# PCMP-A2 – Pentatricopeptide repeat-containing protein At4g18520, chloroplastic in Arabidopsis thaliana

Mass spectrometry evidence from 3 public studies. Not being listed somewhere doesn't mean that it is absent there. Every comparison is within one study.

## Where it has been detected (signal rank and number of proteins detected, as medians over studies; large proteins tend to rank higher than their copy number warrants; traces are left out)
• whole plant; rank 6800 of 10000 (1 study)

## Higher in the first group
• imbibed (48 h) vs after-ripened seeds, monosomal fraction [seeds of Arabidopsis thaliana accession Col-0]: quantified only in Col IM mono (n=3)

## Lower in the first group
• Cvi-0 vs Col-0, imbibed seeds, monosomal fraction [seeds of Arabidopsis thaliana accession Cvi-0 vs seeds of Arabidopsis thaliana accession Col-0]: 3.3-fold (n=3)
• nitrogen starvation vs control with nitrogen [Arabidopsis thaliana Col-0 plants]: quantified only in control (n=4)